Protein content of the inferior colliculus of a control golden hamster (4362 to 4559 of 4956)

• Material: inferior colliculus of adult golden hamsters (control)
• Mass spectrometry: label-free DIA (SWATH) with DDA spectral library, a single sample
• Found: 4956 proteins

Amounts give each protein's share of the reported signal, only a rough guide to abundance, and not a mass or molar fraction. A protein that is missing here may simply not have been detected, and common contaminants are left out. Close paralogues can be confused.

| id | protein | share (ppm) |
| --- | --- | --- |
| Dnajc2 | DnaJ homolog subfamily C member 2 | 1.1 |
| Gadd45gip1 | Large ribosomal subunit protein mL64 | 1.1 |
| Grid2 | Glutamate receptor | 1.1 |
| A0A3Q0DHH4 |  | 1.1 |
| A0A1U8BS76 |  | 1.1 |
| Tbc1d5 | TBC1 domain family member 5 | 1.1 |
| A0A3Q0CJX3 |  | 1.1 |
| Hrg | Histidine-rich glycoprotein | 1.1 |
| Kbtbd2 | Kelch repeat and BTB domain-containing protein 2 | 1.1 |
| A0A3Q0D236 |  | 1.1 |
| Cdk14 | Cyclin-dependent kinase 14 | 1.1 |
| A0A3Q0CFC3 |  | 1.1 |
| Adcy1 | adenylate cyclase | 1.1 |
| A0A1U7QM86 |  | 1.1 |
| Cradd | Death domain-containing protein CRADD | 1.1 |
| Ptk7 | Inactive tyrosine-protein kinase 7 | 1.1 |
| Exosc10 | Exosome complex component 10 | 1.1 |
| A0A3Q0D682 |  | 1.1 |
| A0A1U7R958 |  | 1.1 |
| Fam126a | Hyccin isoform X1 | 1.1 |
| Kiaa1549l | UPF0606 protein KIAA1549L homolog isoform X5 | 1.1 |
| B4gat1 | Beta-1,4-glucuronyltransferase 1 | 1.1 |
| Rictor | Rapamycin-insensitive companion of mTOR isoform X1 | 1.1 |
| A0A1U7QS13 |  | 1.1 |
| Adgrb2 | Adhesion G protein-coupled receptor B2 isoform X3 | 1.1 |
| A0A1U8BS90 |  | 1.1 |
| A0A3Q0CKS8 |  | 1.1 |
| Cndp1 | Beta-Ala-His dipeptidase | 1.1 |
| Capn7 | Calpain-7 | 1.1 |
| Tom1l1 | TOM1-like protein 1 isoform X1 | 1.1 |
| LOC101830643 | HRAS-like suppressor 3 | 1.1 |
| Snf8 | Vacuolar-sorting protein SNF8 | 1.1 |
| Asphd2 | Aspartate beta-hydroxylase domain-containing protein 2 | 1.1 |
| Slc25a42 | Mitochondrial coenzyme A transporter SLC25A42 | 1.1 |
| Hikeshi | Protein Hikeshi | 1.1 |
| A0A3Q0CW65 |  | 1.1 |
| Diaph2 | Protein diaphanous homolog 2 | 1.1 |
| Tusc3 | Tumor suppressor candidate 3 isoform X1 | 1.1 |
| A0A3Q0CJP1 |  | 1.1 |
| Alpl | Alkaline phosphatase | 1.1 |
| Dusp12 | Dual specificity protein phosphatase 12 | 1.1 |
| Grin3a | Glutamate receptor | 1.1 |
| Tgfbrap1 | Transforming growth factor-beta receptor-associated protein 1 isoform X2 | 1.1 |
| Thoc6 | THO complex subunit 6 homolog | 1.1 |
| LOC101830603 | Death domain-containing membrane protein NRADD | 1.1 |
| Ppp1r8 | Nuclear inhibitor of protein phosphatase 1 | 1.1 |
| Arl6 | ADP-ribosylation factor-like protein 6 | 1.1 |
| A0A1U8BYQ6 |  | 1.1 |
| A0A3Q0CYK3 |  | 1.1 |
| A0A3Q0CGQ0 |  | 1.1 |
| Pgbd5 | PiggyBac transposable element-derived protein 5 | 1.1 |
| A0A1U8CAY9 |  | 1 |
| Gfod1 | Glucose-fructose oxidoreductase domain-containing protein 1 isoform X1 | 1 |
| A0A3Q0D081 |  | 1 |
| Pcm1 | Pericentriolar material 1 protein isoform X11 | 1 |
| A0A3Q0DDP9 |  | 1 |
| A0A3Q0DA41 |  | 1 |
| Nudcd1 | NudC domain-containing protein 1 | 1 |
| A0A1U7QKL1 |  | 1 |
| Serpinb10 | Serpin B10 | 1 |
| Tmem94 | Transmembrane protein 94 isoform X1 | 1 |
| Ulk3 | Serine/threonine-protein kinase ULK3 | 1 |
| Slc43a2 | Large neutral amino acids transporter small subunit 4 | 1 |
| Pafah2 | Platelet-activating factor acetylhydrolase | 1 |
| Tmem120a | Ion channel TACAN isoform X1 | 1 |
| LOC101838170 | Protein argonaute-1 | 1 |
| Abcg1 | ATP-binding cassette sub-family G member 1 isoform X1 | 1 |
| Grk5 | G protein-coupled receptor kinase | 1 |
| A0A3Q0CI91 |  | 1 |
| Luzp1 | Leucine zipper protein 1 | 1 |
| Igfbp7 | Insulin-like growth factor-binding protein 7 | 1 |
| Clcn5 | Chloride channel protein | 1 |
| Pofut2 | GDP-fucose protein O-fucosyltransferase 2 | 1 |
| A0A3Q0CV64 |  | 1 |
| Tle3 | Transducin-like enhancer protein 3 isoform X9 | 1 |
| Get1 | Guided entry of tail-anchored proteins factor 1 | 1 |
| A0A3Q0CYG5 |  | 1 |
| Tnrc6b | Trinucleotide repeat-containing gene 6B protein isoform X2 | 0.99 |
| Dbh | Dopamine beta-hydroxylase | 0.99 |
| Psd | PH and SEC7 domain-containing protein 1 isoform X2 | 0.99 |
| Htatsf1 | 17S U2 SnRNP complex component HTATSF1 | 0.99 |
| Tm7sf2 | Delta(14)-sterol reductase TM7SF2 | 0.99 |
| Mrpl13 | Large ribosomal subunit protein uL13m | 0.99 |
| A0A3Q0CYE4 |  | 0.98 |
| A0A3Q0D2I6 |  | 0.98 |
| Plekhf2 | Pleckstrin homology domain-containing family F member 2 | 0.98 |
| Dcx | Neuronal migration protein doublecortin isoform X2 | 0.98 |
| Tbck | TBC domain-containing protein kinase-like protein | 0.97 |
| A0A1U8BVW7 |  | 0.97 |
| A0A3Q0D797 |  | 0.97 |
| Hk2 | Hexokinase-2 | 0.97 |
| Ston2 | Stonin-2 | 0.97 |
| Poglut1 | Protein O-glucosyltransferase 1 isoform X1 | 0.96 |
| Rgs14 | Regulator of G-protein signaling 14 | 0.96 |
| A0A3Q0CM24 |  | 0.96 |
| Mavs | Mitochondrial antiviral-signaling protein | 0.96 |
| Cyth1 | Cytohesin-1 isoform X3 | 0.96 |
| A0A3Q0D3B7 |  | 0.96 |
| A0A3Q0DC00 |  | 0.95 |
| A0A3Q0CW78 |  | 0.95 |
| Ptdss2 | Phosphatidylserine synthase | 0.95 |
| Gpc4 | Glypican-4 | 0.95 |
| Lrrc1 | Leucine-rich repeat-containing protein 1 | 0.95 |
| Ltn1 | E3 ubiquitin-protein ligase listerin | 0.95 |
| Cfi | Complement factor I | 0.95 |
| Gtf3c1 | General transcription factor 3C polypeptide 1 isoform X1 | 0.95 |
| Ankrd44 | Serine/threonine-protein phosphatase 6 regulatory ankyrin repeat subunit B isoform X3 | 0.94 |
| Ccdc177 | Coiled-coil domain-containing protein 177 | 0.94 |
| A0A3Q0CIK2 |  | 0.94 |
| Mrps26 | Small ribosomal subunit protein mS26 | 0.94 |
| C1qc | Complement C1q subcomponent subunit C | 0.93 |
| Alg9 | Mannosyltransferase | 0.93 |
| Cbln2 | Cerebellin-2 | 0.93 |
| Purg | Purine-rich element-binding protein gamma | 0.93 |
| Srpra | Signal recognition particle receptor subunit alpha | 0.93 |
| Ahctf1 | protein ELYS isoform X1 | 0.93 |
| Anks1a | LOW QUALITY PROTEIN: ankyrin repeat and SAM domain-containing protein 1A | 0.92 |
| COL6A3 | Collagen type VI alpha 3 subunit | 0.92 |
| Msmo1 | Methylsterol monooxygenase 1 | 0.92 |
| Fgfr1 | Fibroblast growth factor receptor | 0.91 |
| Gtf2b | Transcription initiation factor IIB | 0.91 |
| A0A1U8CNR6 |  | 0.91 |
| Ring1 | E3 ubiquitin-protein ligase RING1 | 0.91 |
| Snx19 | Sorting nexin-19 | 0.91 |
| Neu4 | Sialidase-4 | 0.91 |
| Tgfbr1 | TGF-beta receptor type-1 | 0.91 |
| Dysf | Dysferlin | 0.91 |
| A0A1U8C8X4 |  | 0.9 |
| A0A3Q0D2A7 |  | 0.9 |
| A0A3Q0CHM1 |  | 0.9 |
| Atg13 | Autophagy-related protein 13 | 0.9 |
| A0A3Q0D1S7 |  | 0.89 |
| Sh3bp1 | SH3 domain-binding protein 1 | 0.89 |
| Fam171b | Protein FAM171B | 0.89 |
| Kcnma1 | Calcium-activated potassium channel subunit alpha-1 | 0.89 |
| A0A1U8CS49 |  | 0.89 |
| Itgam | Integrin alpha-M isoform X2 | 0.89 |
| A0A3Q0DGW6 |  | 0.89 |
| A0A1U8C0Z5 |  | 0.88 |
| A0A3Q0CQZ8 |  | 0.88 |
| Washc1 | WASH complex subunit 1 isoform X2 | 0.88 |
| Cdh13 | Cadherin-13 | 0.88 |
| A0A3Q0CUX3 |  | 0.88 |
| Dennd11 | DENN domain-containing protein 11 | 0.88 |
| Adnp | Activity-dependent neuroprotector homeobox protein | 0.88 |
| A0A1U8C6C1 |  | 0.87 |
| A0A3Q0CNJ8 |  | 0.87 |
| Asic4 | Acid-sensing ion channel 4 | 0.87 |
| LOC101827582 | Amine oxidase | 0.86 |
| A0A3Q0CWF0 |  | 0.86 |
| Numb | Protein numb homolog isoform X3 | 0.86 |
| Preb | Prolactin regulatory element-binding protein | 0.86 |
| C1qtnf4 | Complement C1q tumor necrosis factor-related protein 4 | 0.86 |
| Oxsm | 3-oxoacyl-[acyl-carrier-protein] synthase, mitochondrial | 0.86 |
| A0A3Q0D9L3 |  | 0.85 |
| Nat14 | Probable N-acetyltransferase 14 | 0.85 |
| A0A3Q0CDB4 |  | 0.85 |
| Plppr4 | Phospholipid phosphatase-related protein type 4 | 0.84 |
| Pofut1 | GDP-fucose protein O-fucosyltransferase 1 | 0.84 |
| Qsox2 | Sulfhydryl oxidase | 0.84 |
| Ppip5k1 | Inositol hexakisphosphate and diphosphoinositol-pentakisphosphate kinase | 0.84 |
| A0A3Q0CR22 |  | 0.84 |
| A0A1U7QZ07 |  | 0.83 |
| Apoh | Beta-2-glycoprotein 1 | 0.83 |
| A0A3Q0CFK8 |  | 0.83 |
| Pla2g4e | Phospholipase A2 | 0.83 |
| A0A3Q0CWT8 |  | 0.83 |
| Ddr1 | Epithelial discoidin domain-containing receptor 1 | 0.83 |
| Vldlr | Very low-density lipoprotein receptor | 0.82 |
| Gtf2f2 | General transcription factor IIF subunit 2 | 0.82 |
| Pum2 | Pumilio homolog 2 isoform X2 | 0.82 |
| Swap70 | Switch-associated protein 70 | 0.81 |
| Pds5b | Sister chromatid cohesion protein PDS5 homolog B isoform X1 | 0.81 |
| Ramac | RNA guanine-N7 methyltransferase activating subunit | 0.81 |
| Entpd6 | nucleoside diphosphate phosphatase | 0.81 |
| P4htm | Transmembrane prolyl 4-hydroxylase | 0.8 |
| Evi2a | Protein EVI2A | 0.8 |
| Tubgcp4 | Gamma-tubulin complex component | 0.8 |
| Nup214 | Nuclear pore complex protein Nup214 | 0.8 |
| Atg2a | LOW QUALITY PROTEIN: autophagy-related protein 2 homolog A | 0.79 |
| Zdhhc17 | Palmitoyltransferase | 0.79 |
| A0A3Q0D2X1 |  | 0.79 |
| Akap8l | A-kinase anchor protein 8-like isoform X1 | 0.79 |
| A0A3Q0D834 |  | 0.79 |
| Exosc2 | Exosome complex component RRP4 | 0.78 |
| Kcnj11 | ATP-sensitive inward rectifier potassium channel 11 | 0.78 |
| Sugp2 | SURP and G-patch domain-containing protein 2 isoform X1 | 0.78 |
| Fbxo22 | F-box only protein 22 | 0.77 |
| Kcna4 | Potassium voltage-gated channel subfamily A member 4 | 0.77 |
| Nifk | MKI67 FHA domain-interacting nucleolar phosphoprotein | 0.77 |
| A0A3Q0D4W8 |  | 0.77 |
| St3gal5 | Lactosylceramide alpha-2,3-sialyltransferase | 0.77 |
| A0A1U8C0B1 |  | 0.77 |
| Lrrc8d | Volume-regulated anion channel subunit LRRC8D | 0.77 |
| Jmjd6 | Bifunctional arginine demethylase and lysyl-hydroxylase JMJD6 | 0.76 |
| A0A3Q0D1I0 |  | 0.76 |
| Kdsr | 3-ketodihydrosphingosine reductase | 0.76 |
| Tmem177 | Transmembrane protein 177 | 0.76 |